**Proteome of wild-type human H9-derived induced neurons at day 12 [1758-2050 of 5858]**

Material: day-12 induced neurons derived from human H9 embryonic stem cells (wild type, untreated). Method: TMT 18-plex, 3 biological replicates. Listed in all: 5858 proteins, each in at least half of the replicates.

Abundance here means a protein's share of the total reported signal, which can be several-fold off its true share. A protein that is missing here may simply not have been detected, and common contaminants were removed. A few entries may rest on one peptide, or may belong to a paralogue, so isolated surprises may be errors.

Symbol	Share (%)
GTF2E1	0.015
ABI2	0.015
ASPH	0.015
NOP2	0.015
AIMP2	0.015
GIGYF2	0.015
TAOK1	0.015
NUP88	0.015
PML	0.015
DDX18	0.015
TUBGCP2	0.015
CPSF7	0.015
ACP1	0.015
NDUFA2	0.015
USP48	0.015
CADPS	0.015
MAPK1	0.015
TTC1	0.015
COPG2	0.015
MTX1	0.015
ITPA	0.015
INTS1	0.015
GET3	0.015
NOL6	0.015
RIC8A	0.015
FUS	0.015
SEC22B	0.015
GLIPR2	0.015
EIF3I	0.015
TMEFF1	0.015
PSMB2	0.015
CTNNA2	0.015
HTT	0.015
PEX5	0.015
PNKP	0.015
ALDH18A1	0.015
MPRIP	0.015
RPL23A	0.015
HARS1	0.015
CAST	0.015
HM13	0.015
HDGFL3	0.015
PBXIP1	0.015
IK	0.015
POLA1	0.015
ARF4	0.015
EIF2B4	0.015
GTPBP1	0.015
PDHX	0.015
EXOC2	0.015
HERC2	0.015
EXOC1	0.015
RCC1	0.015
SCN3B	0.014
EIF3M	0.014
VPS8	0.014
PSMD8	0.014
CNRIP1	0.014
UBR5	0.014
TARBP2	0.014
AQR	0.014
SRPRB	0.014
FTO	0.014
FAM120A	0.014
PDK3	0.014
HSPA4L	0.014
PRRC2A	0.014
CUL2	0.014
ZC3H7B	0.014
AGAP3	0.014
KCTD8	0.014
LRPAP1	0.014
GIT1	0.014
PLCB4	0.014
ZW10	0.014
ARRB2	0.014
SGPL1	0.014
PPP1R7	0.014
WDR11	0.014
THOC5	0.014
POLR2H	0.014
RAB5C	0.014
AKT3	0.014
FKBP2	0.014
LDAH	0.014
GM2A	0.014
ARID2	0.014
CPVL	0.014
MAP2K3	0.014
ACTR3B	0.014
ALDH16A1	0.014
POFUT2	0.014
KRR1	0.014
CHERP	0.014
EMSY	0.014
NOP14	0.014
SEC16A	0.014
PPIE	0.014
CHID1	0.014
HNRNPLL	0.014
ESYT2	0.014
TRAPPC8	0.014
CDR2L	0.014
IRF2BP2	0.014
DARS2	0.014
EWSR1	0.014
H1-5	0.014
SOS1	0.014
MGA	0.014
PACS1	0.014
MESD	0.014
TMF1	0.014
PSME4	0.014
BUD13	0.014
STMN2	0.014
HOOK3	0.014
ACTG1	0.014
CTPS2	0.014
CCDC93	0.014
IRGQ	0.014
TICAM2	0.014
UBE2Q1	0.014
PCYOX1L	0.014
TSC22D1	0.014
KDM5B	0.014
CDC23	0.014
PPP4R3B	0.014
AHCYL1	0.014
RRP1B	0.014
TRIP4	0.014
EIF4B	0.014
SMARCD1	0.014
SETD7	0.014
RPL12	0.014
EIF3D	0.014
RPS6KB1	0.014
VAT1	0.014
SETDB1	0.014
IDH3A	0.014
GTF3C2	0.014
PIN1	0.014
EMD	0.014
TMX1	0.014
PUM1	0.014
SEPTIN8	0.014
OSBPL3	0.014
EXOC3	0.014
DDX27	0.014
INPP5A	0.014
CALU	0.014
NIPBL	0.014
RIOX1	0.014
IDH3B	0.014
POU2F1	0.014
NUDT5	0.014
RBM26	0.014
CNPY2	0.014
SFXN1	0.014
EIF2B1	0.014
BZW2	0.014
FUT11	0.014
PDE6D	0.014
USP11	0.014
RAC1	0.014
TMED10	0.014
AGPAT4	0.014
CSNK2A2	0.014
EIF2AK4	0.014
SERPINB1	0.014
EIF2S1	0.014
PFKP	0.013
APEX1	0.013
AGL	0.013
AK1	0.013
SQLE	0.013
RPL14	0.013
ELAC2	0.013
NRCAM	0.013
FAHD1	0.013
ATP13A1	0.013
RRM1	0.013
LIN28B	0.013
NSRP1	0.013
PPP1R18	0.013
PFDN6	0.013
PHLDB1	0.013
GSTM3	0.013
CDC42BPA	0.013
ANKRD17	0.013
CYB5B	0.013
CLIC1	0.013
BTBD17	0.013
FLOT2	0.013
SEH1L	0.013
ATAD3A	0.013
CIZ1	0.013
WDR43	0.013
BAP1	0.013
SUCLA2	0.013
CLMN	0.013
ATF7IP	0.013
IGBP1	0.013
PTPRA	0.013
ARL6IP4	0.013
ZMYM4	0.013
CDK11B	0.013
CTH	0.013
CPSF1	0.013
STUB1	0.013
ASNS	0.013
VPS52	0.013
ZCCHC8	0.013
MYBBP1A	0.013
MCM2	0.013
DLG3	0.013
STAT1	0.013
DACH1	0.013
CHCHD6	0.013
WASH2P	0.013
FAF1	0.013
CPSF2	0.013
UAP1	0.013
PTPN13	0.013
DYNLRB1	0.013
RBIS	0.013
MTX3	0.013
UGDH	0.013
CHCHD3	0.013
DFFA	0.013
TMEM11	0.013
GALNT16	0.013
ANKFY1	0.013
TPM2	0.013
STAMBP	0.013
BTF3L4	0.013
PAK1	0.013
PCDHGC3	0.013
SF3A2	0.013
VPS33B	0.013
CHD6	0.013
IMPDH1	0.013
SEC24A	0.013
PLCB3	0.013
TFIP11	0.013
GTF2E2	0.013
GOLPH3	0.013
GBE1	0.013
IQSEC3	0.013
SCPEP1	0.013
NCOR1	0.013
TP53I11	0.013
SRSF11	0.013
BCAP31	0.013
BSG	0.013
SMARCAD1	0.013
UNC45A	0.013
CDK5RAP2	0.013
PPP1R2	0.013
UBE4B	0.013
FAM177A1	0.013
TOX4	0.013
CYRIB	0.013
RAPGEF1	0.013
ARGLU1	0.013
VPS13A	0.013
ZNF687	0.013
VAMP2	0.013
RPS12	0.013
DYNC2H1	0.013
RUFY1	0.013
MAD1L1	0.013
TRUB1	0.013
SETD2	0.013
HIBADH	0.013
PGRMC1	0.013
ACY1	0.013
ZEB2	0.013
POFUT1	0.013
PRKACB	0.013
SNX4	0.013
SPEN	0.013
ACSL3	0.013
POP7	0.013
TOMM70	0.013
PPHLN1	0.013
EXOC7	0.013
UQCRB	0.013
DNAJC13	0.013
PUS1	0.013
CHMP2A	0.013
KIF3A	0.012
RSBN1L	0.012
PHF12	0.012